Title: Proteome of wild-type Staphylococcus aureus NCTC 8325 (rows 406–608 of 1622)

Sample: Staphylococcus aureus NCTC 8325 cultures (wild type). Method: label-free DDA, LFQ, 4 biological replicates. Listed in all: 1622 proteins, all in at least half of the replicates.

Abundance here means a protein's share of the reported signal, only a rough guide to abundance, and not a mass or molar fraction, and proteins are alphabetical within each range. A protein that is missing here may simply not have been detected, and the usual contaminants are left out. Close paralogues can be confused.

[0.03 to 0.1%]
symbol,description
arcA,Arginine deiminase
aspS,Aspartate--tRNA ligase
cvfC,Conserved virulence factor C
dinB,DNA polymerase IV
engB,Probable GTP-binding protein EngB
femB,Aminoacyltransferase FemB
mnmG,tRNA uridine 5-carboxymethylaminomethyl modification enzyme MnmG
murF,UDP-N-acetylmuramoyl-tripeptide--D-alanyl-D-alanine ligase
pepT,Peptidase T
rho,Transcription termination factor Rho
rny,Ribonuclease Y
rpoY,DNA-directed RNA polymerase subunit epsilon
rsbV,Anti-sigma-B factor antagonist
rsbW,Serine-protein kinase RsbW
SAOUHSC_00686,Uncharacterized protein
SAOUHSC_00849,Probable cysteine desulfurase
SAOUHSC_00937,Oligoendopeptidase F
SAOUHSC_01138,Uncharacterized N-acetyltransferase SAOUHSC_01138
SAOUHSC_01282,Glutathione peroxidase
SAOUHSC_01317,NERD domain-containing protein
SAOUHSC_01320,Homoserine dehydrogenase
SAOUHSC_01413,Uncharacterized protein SAOUHSC_01413
SAOUHSC_01415,VOC domain-containing protein
SAOUHSC_01434,Dihydrofolate reductase
SAOUHSC_01623,Biotin carboxylase
SAOUHSC_01968,HIT domain-containing protein
SAOUHSC_02143,Uncharacterized protein SAOUHSC_02143
SAOUHSC_02568,bPH_3 domain-containing protein
SAOUHSC_02574,"6-phosphogluconate dehydrogenase, decarboxylating"
SAOUHSC_02582,Putative formate dehydrogenase SAOUHSC_02582
SAOUHSC_02666,DUF4889 domain-containing protein
SAOUHSC_02684,Assimilatory nitrite reductase
SAOUHSC_02699,Amino acid ABC transporter substrate-binding protein
SAOUHSC_02827,Uncharacterized protein
SAOUHSC_02849,"Pyruvate oxidase, putative"
sigA,RNA polymerase sigma factor SigA

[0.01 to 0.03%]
gene,protein_name
accA,Acetyl-coenzyme A carboxylase carboxyl transferase subunit alpha
accD,Acetyl-coenzyme A carboxylase carboxyl transferase subunit beta
addA,ATP-dependent helicase/nuclease subunit A
arcC1,Carbamate kinase 1
argH,Argininosuccinate lyase
carA,Carbamoyl-phosphate synthase small chain
carB,Carbamoyl phosphate synthase large chain
cgoX,Coproporphyrinogen III oxidase
clpL,ATP-dependent Clp protease ATP-binding subunit ClpL
coaBC,Coenzyme A biosynthesis bifunctional protein CoaBC
coaE,Dephospho-CoA kinase
cvfB,Conserved virulence factor B
ddl,D-alanine--D-alanine ligase
dnaA,Chromosomal replication initiator protein DnaA
drp35,Lactonase drp35
era,GTPase Era
fbp,"Fructose-1,6-bisphosphatase class 3"
femA,Aminoacyltransferase FemA
fmt,Methionyl-tRNA formyltransferase
fni,Isopentenyl-diphosphate delta-isomerase
folE2,GTP cyclohydrolase FolE2
gmk,Guanylate kinase
gpsA,Glycerol-3-phosphate dehydrogenase [NAD(P)+]
groES,Co-chaperonin GroES
gtaB,UTP--glucose-1-phosphate uridylyltransferase
hemE,Uroporphyrinogen decarboxylase
hisS,Histidine--tRNA ligase
hprK,HPr kinase/phosphorylase
hslO,33 kDa chaperonin
hslV,ATP-dependent protease subunit HslV
isdH,Iron-regulated surface determinant protein H
lepA,Elongation factor 4
lipM,Octanoyltransferase LipM
mtnN,5'-methylthioadenosine/S-adenosylhomocysteine nucleosidase
murB,UDP-N-acetylenolpyruvoylglucosamine reductase
murC,UDP-N-acetylmuramate--L-alanine ligase
murE,UDP-N-acetylmuramoyl-L-alanyl-D-glutamate--L-lysine ligase
murT,Lipid II isoglutaminyl synthase (glutamine-hydrolyzing) subunit MurT
nfo,Probable endonuclease 4
nusB,Transcription antitermination protein NusB
panB,3-methyl-2-oxobutanoate hydroxymethyltransferase
parC,DNA topoisomerase 4 subunit A
parE,DNA topoisomerase 4 subunit B
pcrA,ATP-dependent DNA helicase PcrA
perR,Peroxide-responsive repressor PerR
pheS,Phenylalanine--tRNA ligase alpha subunit
prmA,Ribosomal protein L11 methyltransferase
ptpA,Low molecular weight protein-tyrosine-phosphatase PtpA
purH,Bifunctional purine biosynthesis protein PurH
purS,Phosphoribosylformylglycinamidine synthase subunit PurS
pyrC,Dihydroorotase
queF,NADPH-dependent 7-cyano-7-deazaguanine reductase
rbsK,Ribokinase
ribH,"6,7-dimethyl-8-ribityllumazine synthase"
rpsZ,Small ribosomal subunit protein uS14B
rsfS,Ribosomal silencing factor RsfS
ruvA,Holliday junction branch migration complex subunit RuvA
saeR,Response regulator SaeR
SAOUHSC_00074,"Periplasmic binding protein, putative"
SAOUHSC_00158,PTS system MurNAc-GlcNAc-specific EIIBC component
SAOUHSC_00179,Gfo/Idh/MocA family oxidoreductase
SAOUHSC_00249,ABC transporter domain-containing protein
SAOUHSC_00336,Probable acetyl-CoA acyltransferase
SAOUHSC_00357,HTH cro/C1-type domain-containing protein
SAOUHSC_00405,Uncharacterized lipoprotein SAOUHSC_00405
SAOUHSC_00406,Cytosolic protein
SAOUHSC_00438,"Alpha amylase family protein, putative"
SAOUHSC_00452,Protein from nitrogen regulatory protein P-II (GLNB) family
SAOUHSC_00462,Uncharacterized protein
SAOUHSC_00465,Veg protein
SAOUHSC_00542,Cof-type HAD-IIB family hydrolase
SAOUHSC_00550,Bacillithiol biosynthesis deacetylase BshB2
SAOUHSC_00555,"Hydrolase, haloacid dehalogenase-like"
SAOUHSC_00658,Phosphoenolpyruvate--glycerone phosphotransferase
SAOUHSC_00756,Glycerate kinase
SAOUHSC_00819,Cold shock protein CspA
SAOUHSC_00834,"Thioredoxin, putative"
SAOUHSC_00850,NifU_N domain-containing protein
SAOUHSC_00875,Pyr_redox_2 domain-containing protein
SAOUHSC_00903,Signal peptidase I
SAOUHSC_00909,Cof-type HAD-IIB family hydrolase
SAOUHSC_00910,FeS_assembly_P domain-containing protein
SAOUHSC_00958,Serine protease HtrA-like
SAOUHSC_00974,"Glycosyl transferase, group 1"
SAOUHSC_01027,DUF697 domain-containing protein
SAOUHSC_01034,TrkA family potassium uptake protein
SAOUHSC_01055,"Inositol monophosphatase family protein, putative"
SAOUHSC_01071,"Glycerophosphoryl diester phosphodiesterase, putative"
SAOUHSC_01110,Fibrinogen-binding protein
SAOUHSC_01120,Uncharacterized protein
SAOUHSC_01180,Lipoprotein
SAOUHSC_01186,PPM-type phosphatase domain-containing protein
SAOUHSC_01214,Ribosome biogenesis GTPase A
SAOUHSC_01239,Zinc metalloprotease
SAOUHSC_01244,YlxR domain-containing protein
SAOUHSC_01265,TIGR00282 family metallophosphoesterase
SAOUHSC_01323,Cof-type HAD-IIB family hydrolase
SAOUHSC_01336,UPF0291 protein SAOUHSC_01336
SAOUHSC_01362,Tautomerase
SAOUHSC_01365,Uncharacterized protein
SAOUHSC_01383,Oligoendopeptidase F
SAOUHSC_01408,TelA-like protein SAOUHSC_01408
SAOUHSC_01438,Nfu_N domain-containing protein
SAOUHSC_01460,THUMP domain-containing protein
SAOUHSC_01496,(d)CMP kinase
SAOUHSC_01606,"Peptidase T, putative"
SAOUHSC_01613,2-oxoisovalerate dehydrogenase subunit alpha
SAOUHSC_01622,Alkaline shock protein 23
SAOUHSC_01645,Thiamine_BP domain-containing protein
SAOUHSC_01673,PhoH domain-containing protein
SAOUHSC_01686,Heme chaperone HemW
SAOUHSC_01701,YqeG family HAD IIIA-type phosphatase
SAOUHSC_01732,Iron-sulfur cluster regulator IscR
SAOUHSC_01802,Citrate synthase (unknown stereospecificity)
SAOUHSC_01837,1-acyl-sn-glycerol-3-phosphate acyltransferases domain protein
SAOUHSC_01857,FtsK domain-containing protein
SAOUHSC_01933,Site-specific DNA-methyltransferase (adenine-specific)
SAOUHSC_01974,AAA_27 domain-containing protein
SAOUHSC_01980,"DNA-binding response regulator, putative"
SAOUHSC_01982,"Ribosomal large subunit pseudouridine synthase, RluD subfamily, putative"
SAOUHSC_01988,Putative tRNA (cytidine(34)-2-O)-methyltransferase
SAOUHSC_01999,NADH-dependent peroxiredoxin
SAOUHSC_02090,Conserved hypothetical phage protein
SAOUHSC_02121,CamS family sex pheromone protein
SAOUHSC_02125,His repressor
SAOUHSC_02133,Nicotinate phosphoribosyltransferase
SAOUHSC_02152,"ABC transporter, ATP-binding protein, putative"
SAOUHSC_02161,MHC class II analog protein
SAOUHSC_02235,Repressor
SAOUHSC_02265,Accessory gene regulator protein A
SAOUHSC_02276,MutS domain V protein
SAOUHSC_02297,S1 RNA binding domain protein
SAOUHSC_02363,Putative aldehyde dehydrogenase
SAOUHSC_02390,"Lytic regulatory protein, putative"
SAOUHSC_02396,Cof-type HAD-IIB family hydrolase
SAOUHSC_02402,Mannitol-specific phosphotransferase enzyme IIA component
SAOUHSC_02409,Arginase
SAOUHSC_02447,PKS_ER domain-containing protein
SAOUHSC_02542,Molybdopterin molybdenumtransferase
SAOUHSC_02549,"Molybdenum ABC transporter, periplasmic molybdate-binding protein"
SAOUHSC_02628,Uncharacterized protein
SAOUHSC_02652,PKS_ER domain-containing protein
SAOUHSC_02665,Putative_PNPOx domain-containing protein
SAOUHSC_02681,Nitrate reductase (quinone)
SAOUHSC_02755,Uncharacterized protein
SAOUHSC_02778,Uncharacterized oxidoreductase SAOUHSC_02778
SAOUHSC_02820,ABC transporter domain-containing protein
SAOUHSC_02839,L-serine dehydratase
SAOUHSC_02844,Abhydrolase_3 domain-containing protein
SAOUHSC_02900,Uncharacterized hydrolase SAOUHSC_02900
SAOUHSC_02912,3-dmu-9_3-mt domain-containing protein
SAOUHSC_02935,HTH-type transcriptional regulator
SAOUHSC_02980,Isochorismatase domain-containing protein
sbnA,N-(2-amino-2-carboxyethyl)-L-glutamate synthase
sdrC,Serine-aspartate repeat-containing protein C
spx,Global transcriptional regulator Spx
tarL,Teichoic acid ribitol-phosphate polymerase TarL
tdk,Thymidine kinase
tgt,Queuine tRNA-ribosyltransferase
topA,DNA topoisomerase 1
traP,Signal transduction protein TRAP
trmD,tRNA (guanine-N(1)-)-methyltransferase
trmFO,Methylenetetrahydrofolate--tRNA-(uracil-5-)-methyltransferase TrmFO
truA,tRNA pseudouridine synthase A
udk,Uridine kinase
walR,Transcriptional regulatory protein WalR
zwf,Glucose-6-phosphate 1-dehydrogenase